Title: Plasmodium falciparum PF3D7_0907400 – ATP-dependent protease ATPase subunit ClpY

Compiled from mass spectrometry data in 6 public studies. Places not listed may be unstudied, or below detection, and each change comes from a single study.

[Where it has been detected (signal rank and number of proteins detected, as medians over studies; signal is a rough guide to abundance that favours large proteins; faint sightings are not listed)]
* gametocytes	rank 570 of 4300 (1 study)
* cultured cells (Plasmodium falciparum with Homo sapiens)	rank 450 of 2500 (1 study)
* asexual blood stage (Plasmodium falciparum with Homo sapiens)	rank 820 of 5900 (1 study)
* cultured cells	rank 970 of 3800 (2 studies, 530 to 1400)
* stage V gametocytes	rank 1100 of 2300 (1 study)

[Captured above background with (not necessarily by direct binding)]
* anti-HA pull-downs from nuclear extract of mixed-stage asexual Plasmodium falciparum 3D7 parasites | BDP2-HA pull-down vs control beads | 7.5× (n=4)